## Prrc2b, Proline-rich coiled-coil 2B in Rattus norvegicus [D3ZZ51]

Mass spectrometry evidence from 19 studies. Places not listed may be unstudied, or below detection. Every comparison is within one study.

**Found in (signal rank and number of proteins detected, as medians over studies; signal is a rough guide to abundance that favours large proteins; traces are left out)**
- primitive heart tube | no. 1700 of 7100 (1 study)
- heart primordium | no. 1900 of 7200 (1 study)
- frontal cortex | no. 2200 of 6700 (1 study)
- INS-1 cells | no. 2000 of 5000 (1 study)
- neurointermediate lobe of pituitary | no. 2900 of 7400 (2 studies, 2700 to 3000)
- bone marrow mesenchymal stromal cells | no. 3000 of 7300 (1 study)
- right atrium | no. 2800 of 5700 (1 study)
- cardiomyocytes | no. 2700 of 4700 (2 studies, 2500 to 2900)
- cortical neurons | no. 2900 of 4700 (1 study)
- INS-1E cells | no. 4300 of 10000 (1 study)
- atrial cardiomyocytes | no. 3000 of 4400 (1 study)
- heart | no. 3700 of 6500 (2 studies, 3400 to 4000)
- left atrium | no. 3500 of 5600 (1 study)
- hippocampus | no. 4300 of 8500 (2 studies, 4000 to 4700)
- cultured neuronal cells | no. 3800 of 6300 (1 study)
- right ventricle | no. 3500 of 5300 (1 study)

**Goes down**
- thapsigargin 200 nM (16 h) vs untreated [rat INS-1E insulinoma cells]: 1.7x (n=2)
- thapsigargin 200 nM (24 h) vs untreated [rat INS-1E insulinoma cells]: 1.9x (n=2)

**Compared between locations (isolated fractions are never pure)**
- cytoplasm vs total lysate [Rattus norvegicus INS-1E cells]: 1.6x lower (n=3)

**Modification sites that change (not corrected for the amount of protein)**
- S1148 phosphorylation (D3ZZ51): hyperosmotic stress vs untreated [differentiated rat L6 myotubes]: 3.1x higher (n=3)
- S1152 phosphorylation (D3ZZ51): TPA vs untreated [differentiated rat L6 myotubes]: 1.7x lower (n=3)
- S1152 phosphorylation (D3ZZ51): hyperosmotic stress vs untreated [differentiated rat L6 myotubes]: 1.7x lower (n=3)
- S1155 phosphorylation (D3ZZ51): hyperosmotic stress vs untreated [differentiated rat L6 myotubes]: 4.1x lower (n=3)
- S1505 phosphorylation (D3ZZ51): hyperosmotic stress vs untreated [differentiated rat L6 myotubes]: 2.9x higher (n=3)
- S222 phosphorylation (D3ZZ51): DNP vs untreated [differentiated rat L6 myotubes]: 2.4x lower (n=4)
- S222 phosphorylation (D3ZZ51): hyperosmotic stress vs untreated [differentiated rat L6 myotubes]: 1.8x lower (n=3)
- S415 phosphorylation (D3ZZ51): aripiprazole vs untreated [differentiated rat L6 myotubes]: 1.6x lower (n=4)
- S415 phosphorylation (D3ZZ51): hyperosmotic stress vs untreated [differentiated rat L6 myotubes]: 2x higher (n=3)